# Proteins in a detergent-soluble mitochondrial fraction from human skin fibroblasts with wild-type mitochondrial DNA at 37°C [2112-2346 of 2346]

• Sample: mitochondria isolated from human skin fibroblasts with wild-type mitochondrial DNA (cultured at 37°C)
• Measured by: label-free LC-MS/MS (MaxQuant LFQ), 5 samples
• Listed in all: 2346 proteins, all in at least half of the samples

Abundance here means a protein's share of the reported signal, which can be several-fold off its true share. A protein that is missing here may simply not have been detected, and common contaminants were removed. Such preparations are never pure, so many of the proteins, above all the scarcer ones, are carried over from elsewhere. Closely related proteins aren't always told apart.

• TWF1 | 8.3 ppm, usual location: cytoplasm and cytoskeleton
• DCTN1 | 8.3 ppm, found in 4 of 5, usual location: cytoplasm and cytoskeleton
• GNL3 | 8.2 ppm, usual location: nucleus and nucleolus
• COL15A1 | 8.2 ppm, found in 4 of 5, usual location: secreted and extracellular space
• NCKAP1 | 8.2 ppm, found in 4 of 5, usual location: cell membrane and cell projection
• TTN | 8.2 ppm, usual location: cytoplasm and nucleus
• VMA22 | 8.2 ppm, usual location: endosome and lysosome
• VPS4B | 8.2 ppm, found in 4 of 5, usual location: late endosome membrane
• SBDS | 8.2 ppm, found in 3 of 5, usual location: cytoplasm and nucleus
• POGLUT2 | 8.2 ppm, usual location: endoplasmic reticulum
• PDSS2 | 8.2 ppm, found in 4 of 5, usual location: mitochondrion
• MYBBP1A | 8.2 ppm, found in 4 of 5, usual location: cytoplasm and nucleus
• CMPK1 | 8.1 ppm, found in 4 of 5, usual location: nucleus and cytoplasm
• SPOCK1 | 8.1 ppm, usual location: secreted and extracellular space
• PNPLA6 | 8.1 ppm, usual location: endoplasmic reticulum
• POLD1 | 8.1 ppm, usual location: nucleus
• GLYR1 | 8 ppm, usual location: nucleus and chromosome
• MPDZ | 8 ppm, usual location: cell membrane and apical cell membrane
• ECPAS | 8 ppm, usual location: endoplasmic reticulum and endosome
• UPF1 | 8 ppm, found in 4 of 5, usual location: cytoplasm and p-body
• TEX10 | 7.9 ppm, found in 4 of 5, usual location: nucleus and nucleoplasm
• ARPC4 | 7.9 ppm, found in 4 of 5, usual location: cytoplasm and cytoskeleton
• PI4KA | 7.9 ppm, found in 4 of 5, usual location: cytoplasm and cell membrane
• CTSZ | 7.8 ppm, found in 4 of 5, usual location: lysosome
• CCDC80 | 7.8 ppm, found in 4 of 5, usual location: secreted and extracellular space
• STX2 | 7.8 ppm, found in 4 of 5, usual location: membrane
• NUDT19 | 7.8 ppm, found in 3 of 5, usual location: peroxisome
• RAB8B | 7.8 ppm, found in 4 of 5, usual location: cell membrane and cytoplasmic vesicle
• ITGA7 | 7.7 ppm, found in 4 of 5, usual location: membrane
• RCC1 | 7.6 ppm, found in 4 of 5, usual location: nucleus and chromosome
• CENPF | 7.6 ppm, usual location: cytoplasm and perinuclear region
• QDPR | 7.6 ppm, found in 3 of 5
• GALNT10 | 7.5 ppm, found in 4 of 5, usual location: Golgi
• EXD2 | 7.5 ppm, found in 4 of 5, usual location: mitochondrion and nucleus
• LARS1 | 7.5 ppm, found in 4 of 5, usual location: cytoplasm
• PARN | 7.5 ppm, found in 3 of 5, usual location: nucleus and cytoplasm
• LPXN | 7.5 ppm, found in 4 of 5, usual location: cytoplasm and cell junction
• BCAS2 | 7.5 ppm, found in 4 of 5, usual location: nucleus and nucleolus
• SPRYD7 | 7.4 ppm, found in 3 of 5
• INTS14 | 7.4 ppm, found in 4 of 5, usual location: nucleus
• STAG2 | 7.4 ppm, usual location: nucleus and chromosome
• RTCA | 7.4 ppm, found in 4 of 5, usual location: nucleus and nucleoplasm
• HDGF | 7.4 ppm, usual location: nucleus and cytoplasm
• MFSD10 | 7.3 ppm, found in 3 of 5, usual location: nucleus and cell membrane
• FDFT1 | 7.3 ppm, found in 3 of 5, usual location: endoplasmic reticulum
• MT-ND1 | 7.2 ppm, found in 4 of 5, usual location: mitochondrion
• COPE | 7.2 ppm, found in 4 of 5, usual location: cytoplasm and Golgi
• BTN2A1 | 7.2 ppm, found in 4 of 5, usual location: membrane
• AGPAT3 | 7.2 ppm, usual location: endoplasmic reticulum and nucleus
• IDH1 | 7.2 ppm, found in 4 of 5, usual location: cytoplasm and cytosol
• SRP9 | 7.2 ppm, usual location: cytoplasm
• CROT | 7.2 ppm, found in 4 of 5, usual location: peroxisome
• GOSR1 | 7.2 ppm, found in 4 of 5, usual location: Golgi
• AHCYL1/AHCYL2 | 7.2 ppm, found in 4 of 5, usual location: endoplasmic reticulum and cytoplasm
• COQ6 | 7.1 ppm, found in 4 of 5, usual location: mitochondrion and Golgi
• NCAPH | 7.1 ppm, found in 4 of 5, usual location: nucleus and cytoplasm
• CALHM2 | 7.1 ppm, usual location: cell membrane
• BDH1 | 7 ppm, found in 4 of 5, usual location: mitochondrion
• SLC25A16 | 7 ppm, found in 3 of 5, usual location: mitochondrion
• STAG1 | 7 ppm, usual location: nucleus and chromosome
• CHAMP1 | 7 ppm, usual location: nucleus and chromosome
• SNX5 | 6.9 ppm, usual location: endosome and early endosome
• POSTN | 6.9 ppm, usual location: Golgi and secreted
• YES1 | 6.9 ppm, found in 4 of 5, usual location: cell membrane and cytoplasm
• SLC27A3 | 6.9 ppm, found in 4 of 5, usual location: mitochondrion
• H1-0 | 6.9 ppm, found in 4 of 5, usual location: nucleus and chromosome
• SAFB2 | 6.9 ppm, found in 3 of 5, usual location: cytoplasm and nucleus
• U2SURP | 6.8 ppm, found in 3 of 5, usual location: nucleus
• ELOC | 6.8 ppm, found in 4 of 5, usual location: nucleus
• CNN1 | 6.7 ppm, found in 3 of 5
• CRYAB | 6.7 ppm, found in 3 of 5, usual location: cytoplasm and nucleus
• EIF3B | 6.7 ppm, found in 3 of 5, usual location: cytoplasm and stress granule
• MTOR | 6.7 ppm, found in 3 of 5, usual location: lysosome and endoplasmic reticulum
• GK/GK3 | 6.6 ppm, found in 3 of 5, usual location: mitochondrion and nucleus
• CDC42BPB | 6.6 ppm, found in 4 of 5, usual location: cytoplasm and cell membrane
• UBA1 | 6.6 ppm, found in 4 of 5, usual location: cytoplasm and mitochondrion
• FLAD1 | 6.6 ppm, usual location: mitochondrion and cytoplasm
• EXOC8 | 6.5 ppm, found in 3 of 5, usual location: cytoplasm and perinuclear region
• CLCN7 | 6.5 ppm, found in 4 of 5, usual location: lysosome
• SAP130 | 6.5 ppm, found in 3 of 5, usual location: nucleus
• TIMM21 | 6.5 ppm, found in 4 of 5, usual location: mitochondrion
• CPSF3 | 6.5 ppm, usual location: nucleus
• GCN1 | 6.5 ppm, found in 3 of 5, usual location: cytoplasm
• RBFA | 6.4 ppm, found in 4 of 5, usual location: mitochondrion
• AMPH | 6.4 ppm, usual location: cytoplasmic vesicle and secretory vesicle
• GUSB | 6.4 ppm, found in 3 of 5, usual location: lysosome
• SLC29A1 | 6.4 ppm, found in 4 of 5, usual location: basolateral cell membrane and apical cell membrane
• LPAR1 | 6.3 ppm, found in 4 of 5, usual location: cell surface and cell membrane
• MELTF | 6.3 ppm, found in 4 of 5, usual location: cell membrane
• ECHDC3 | 6.3 ppm, usual location: mitochondrion
• TMEM209 | 6.3 ppm, found in 4 of 5, usual location: membrane and nucleus
• FAM98B | 6.3 ppm, usual location: nucleus and cytoplasm
• MTIF2 | 6.2 ppm, usual location: mitochondrion
• TRMT5 | 6.2 ppm, usual location: mitochondrion and nucleus
• YTHDF2 | 6.1 ppm, found in 3 of 5, usual location: cytoplasm and cytosol
• ACAN | 6.1 ppm, found in 3 of 5, usual location: secreted and extracellular space
• ST3GAL1 | 6.1 ppm, found in 4 of 5, usual location: Golgi and secreted
• ABCC4 | 6.1 ppm, found in 3 of 5, usual location: basolateral cell membrane and apical cell membrane
• ATPAF2 | 6.1 ppm, found in 4 of 5, usual location: mitochondrion
• MTFR1 | 6.1 ppm, found in 4 of 5, usual location: mitochondrion
• SMARCA5 | 6 ppm, usual location: nucleus and chromosome
• ARHGEF2 | 6 ppm, found in 4 of 5, usual location: cytoplasm and cytoskeleton
• RGMB | 6 ppm, usual location: cell membrane and membrane raft
• ARF6 | 5.9 ppm, found in 4 of 5, usual location: cytoplasm and cytosol
• DOCK5 | 5.9 ppm, found in 4 of 5, usual location: cytoplasm and cell membrane
• WFS1 | 5.9 ppm, found in 3 of 5, usual location: endoplasmic reticulum and cytoplasmic vesicle
• PRDX6 | 5.9 ppm, found in 3 of 5, usual location: cytoplasm and lysosome
• YWHAE | 5.8 ppm, usual location: nucleus and cytoplasm
• PRKAR2A | 5.8 ppm, found in 4 of 5, usual location: cytoplasm and cell membrane
• USE1 | 5.7 ppm, found in 3 of 5, usual location: endoplasmic reticulum
• PLPBP | 5.7 ppm, found in 4 of 5
• GTF2H1 | 5.7 ppm, usual location: nucleus
• SLTM | 5.6 ppm, found in 3 of 5, usual location: nucleus
• SNX8 | 5.6 ppm, found in 3 of 5, usual location: early endosome membrane
• LMOD1 | 5.6 ppm, found in 3 of 5, usual location: cytoplasm and myofibril
• SDHD | 5.5 ppm, found in 4 of 5, usual location: mitochondrion
• VAC14 | 5.5 ppm, found in 4 of 5, usual location: endosome membrane and microsome membrane
• ZC3H4 | 5.5 ppm, usual location: chromosome
• KDELR3 | 5.4 ppm, found in 3 of 5, usual location: endoplasmic reticulum and Golgi
• NAGK | 5.4 ppm, found in 3 of 5
• FARSB | 5.4 ppm, usual location: cytoplasm
• ACP2 | 5.4 ppm, found in 3 of 5, usual location: lysosome
• PUM3 | 5.3 ppm, found in 3 of 5, usual location: nucleus and nucleolus
• STK24 | 5.3 ppm, found in 4 of 5, usual location: cytoplasm and nucleus
• UBQLN2 | 5.3 ppm, found in 3 of 5, usual location: cytoplasm and nucleus
• ARFRP1 | 5.3 ppm, usual location: Golgi
• DPYSL3 | 5.3 ppm, found in 3 of 5, usual location: cytoplasm and cell projection
• AGPAT1 | 5.2 ppm, found in 3 of 5, usual location: endoplasmic reticulum
• TOMM20 | 5.2 ppm, found in 4 of 5, usual location: mitochondrion
• MET | 5.2 ppm, usual location: membrane and secreted
• ADSS2 | 5.2 ppm, usual location: cytoplasm and mitochondrion
• TRUB1 | 5.2 ppm, found in 3 of 5, usual location: nucleus and cytoplasm
• TAF5 | 5.1 ppm, usual location: nucleus
• NOTCH3 | 5 ppm, found in 3 of 5, usual location: cell membrane and nucleus
• MTARC2 | 5 ppm, found in 4 of 5, usual location: mitochondrion and peroxisome
• FAM114A2 | 4.9 ppm
• SEC23IP | 4.9 ppm, found in 3 of 5, usual location: cytoplasmic vesicle and copii-coated vesicle membrane
• CCBE1 | 4.9 ppm, found in 3 of 5, usual location: secreted
• DERA | 4.9 ppm, usual location: cytoplasm and cytoplasmic granule
• PEX13 | 4.9 ppm, found in 3 of 5, usual location: peroxisome
• SYNE2 | 4.9 ppm, found in 4 of 5, usual location: nucleus and sarcoplasmic reticulum membrane
• TXNDC12 | 4.8 ppm, found in 3 of 5, usual location: endoplasmic reticulum
• LEO1 | 4.8 ppm, found in 3 of 5, usual location: nucleus
• CHP1 | 4.8 ppm, found in 3 of 5, usual location: nucleus and cytoplasm
• FUT11 | 4.7 ppm, found in 3 of 5, usual location: endoplasmic reticulum
• CKB | 4.7 ppm, found in 3 of 5, usual location: cytoplasm and cytosol
• ARGLU1 | 4.7 ppm, usual location: nucleus and chromosome
• NUP88 | 4.7 ppm, found in 4 of 5, usual location: nucleus and nuclear pore complex
• INTS4 | 4.7 ppm, found in 4 of 5, usual location: nucleus and cytoplasm
• EXOSC10 | 4.7 ppm, usual location: cytoplasm and nucleus
• LEMD2 | 4.7 ppm, found in 3 of 5, usual location: nucleus and cytoplasm
• ZDHHC5 | 4.6 ppm, found in 4 of 5, usual location: cell membrane and synapse
• LARP1 | 4.6 ppm, usual location: cytoplasm and cytoplasmic granule
• PTPRS | 4.6 ppm, found in 4 of 5, usual location: cell membrane and cell projection
• EFR3A | 4.6 ppm, found in 4 of 5, usual location: cell membrane and cytoplasm
• TMEM106B | 4.6 ppm, found in 4 of 5, usual location: late endosome membrane and lysosome
• MBLAC2 | 4.6 ppm, found in 3 of 5, usual location: endoplasmic reticulum and cell membrane
• RSL1D1 | 4.6 ppm, found in 3 of 5, usual location: nucleus and nucleolus
• COQ9 | 4.5 ppm, usual location: mitochondrion
• EXOC6B | 4.5 ppm, found in 4 of 5
• RAB12 | 4.5 ppm, found in 3 of 5, usual location: recycling endosome membrane and lysosome
• COX17 | 4.4 ppm, found in 4 of 5, usual location: mitochondrion and cytoplasm
• NMNAT1 | 4.4 ppm, found in 4 of 5, usual location: nucleus
• IGF2BP1 | 4.4 ppm, found in 4 of 5, usual location: nucleus and cytoplasm
• NUP188 | 4.3 ppm, usual location: nucleus and nuclear pore complex
• S100A6 | 4.3 ppm, found in 3 of 5, usual location: nucleus and cytoplasm
• DNPEP | 4.2 ppm, found in 4 of 5, usual location: cytoplasm
• TRIM25 | 4.2 ppm, usual location: cytoplasm and stress granule
• NTPCR | 4.2 ppm, found in 4 of 5
• SLC25A33/SLC25A36 | 4.1 ppm, found in 4 of 5, usual location: mitochondrion
• AGRN | 4.1 ppm, usual location: secreted and extracellular space
• CPSF1 | 4.1 ppm, found in 3 of 5, usual location: nucleus and nucleoplasm
• TRIM32 | 4 ppm, found in 3 of 5, usual location: cytoplasm and mitochondrion
• VANGL1 | 4 ppm, found in 3 of 5, usual location: cell membrane
• ING2 | 3.8 ppm, found in 3 of 5, usual location: nucleus
• CPM | 3.8 ppm, found in 4 of 5, usual location: cell membrane
• RPS4Y1 | 3.8 ppm, found in 3 of 5
• NOC4L | 3.8 ppm, found in 4 of 5, usual location: nucleus and nucleolus
• EFHD2 | 3.7 ppm, found in 3 of 5, usual location: membrane raft
• PHRF1 | 3.7 ppm, found in 4 of 5
• NXF1 | 3.7 ppm, found in 4 of 5, usual location: nucleus and nucleoplasm
• SLC20A2 | 3.6 ppm, found in 4 of 5, usual location: cell membrane and apical cell membrane
• B4GAT1 | 3.6 ppm, found in 3 of 5, usual location: Golgi
• HFE | 3.6 ppm, found in 3 of 5, usual location: cell membrane
• SH3BP4 | 3.6 ppm, found in 3 of 5, usual location: membrane and clathrin-coated pit
• SLC41A3 | 3.6 ppm, found in 4 of 5, usual location: mitochondrion
• PXN | 3.5 ppm, found in 3 of 5, usual location: cytoplasm and cytoskeleton
• PLXNA3 | 3.5 ppm, found in 4 of 5, usual location: cell membrane
• DGLUCY | 3.5 ppm, found in 3 of 5, usual location: mitochondrion
• CAD | 3.4 ppm, found in 3 of 5, usual location: cytoplasm and nucleus
• YIPF2 | 3.4 ppm, found in 3 of 5, usual location: Golgi and late endosome membrane
• MYO5A | 3.4 ppm, found in 3 of 5
• WASF2 | 3.4 ppm, found in 4 of 5, usual location: cytoplasm and cytoskeleton
• DCTN4 | 3.3 ppm, found in 4 of 5, usual location: cytoplasm and cytoskeleton
• HK2 | 3.3 ppm, found in 3 of 5, usual location: mitochondrion and cytoplasm
• PIN4 | 3.3 ppm, found in 3 of 5, usual location: nucleus and nucleolus
• AGPAT5 | 3.2 ppm, found in 3 of 5, usual location: endoplasmic reticulum and nucleus
• SLC4A4 | 3.2 ppm, usual location: basolateral cell membrane and cell membrane
• AARS1 | 3.1 ppm, usual location: cytoplasm and nucleus
• VPS35 | 3 ppm, found in 3 of 5, usual location: cytoplasm and membrane
• ADPRS | 3 ppm, found in 3 of 5, usual location: nucleus and cytoplasm
• DHX30 | 3 ppm, found in 3 of 5, usual location: cytoplasm and mitochondrion
• ATG9A | 2.9 ppm, found in 3 of 5, usual location: preautophagosomal structure membrane and cytoplasmic vesicle
• GPATCH8 | 2.8 ppm
• C2CD2 | 2.8 ppm, found in 3 of 5, usual location: membrane
• SLC5A3 | 2.8 ppm, found in 3 of 5, usual location: apical cell membrane and basolateral cell membrane
• CDV3 | 2.7 ppm, found in 3 of 5, usual location: cytoplasm
• COL18A1 | 2.7 ppm, found in 4 of 5, usual location: secreted and extracellular space
• SLC25A19 | 2.6 ppm, found in 4 of 5, usual location: mitochondrion
• HMGN1 | 2.6 ppm, usual location: nucleus and cytoplasm
• CPNE1 | 2.6 ppm, found in 3 of 5, usual location: nucleus and cytoplasm
• FMN2 | 2.6 ppm, usual location: cytoplasm and cytoskeleton
• MTG1 | 2.6 ppm, found in 3 of 5, usual location: mitochondrion
• TGFBR3 | 2.6 ppm, found in 3 of 5, usual location: cell membrane and secreted
• NCAPG2 | 2.5 ppm, found in 3 of 5, usual location: nucleus
• TCF25 | 2.5 ppm, found in 3 of 5, usual location: nucleus and cytoplasm
• RBMS2 | 2.4 ppm, found in 3 of 5, usual location: nucleus
• COG2 | 2.2 ppm, found in 3 of 5, usual location: Golgi
• ZDHHC20 | 2.2 ppm, found in 4 of 5, usual location: Golgi and cell membrane
• TIA1 | 2.2 ppm, found in 3 of 5, usual location: nucleus and cytoplasm
• BCAM | 2.1 ppm, found in 3 of 5, usual location: cell membrane
• ABCB8 | 2 ppm, found in 3 of 5, usual location: mitochondrion
• OXSR1 | 1.9 ppm, found in 3 of 5, usual location: cytoplasm
• UBR4 | 1.9 ppm, found in 3 of 5, usual location: cytoplasm and cytoskeleton
• ISG15 | 1.8 ppm, found in 3 of 5, usual location: cytoplasm and secreted
• KCMF1 | 1.8 ppm, found in 4 of 5, usual location: cytoplasm and late endosome
• PAPSS2 | 1.7 ppm, found in 3 of 5
• CPNE3 | 1.7 ppm, found in 3 of 5, usual location: nucleus and cytoplasm
• WBP2 | 1.6 ppm, found in 3 of 5, usual location: cytoplasm and nucleus
• PRKCA/PRKCB | 1.4 ppm, found in 3 of 5, usual location: cytoplasm and cell membrane
• VPS35L | 1.2 ppm, found in 3 of 5, usual location: membrane and endosome
• COPB2 | 1 ppm, usual location: cytoplasm and cytosol
• PYGB | 0.97 ppm, found in 3 of 5
• SEPTIN5 | 0.76 ppm, found in 4 of 5, usual location: cytoplasm and cytoskeleton
• CNNM3/CNNM4 | 0.23 ppm, found in 3 of 5, usual location: cell membrane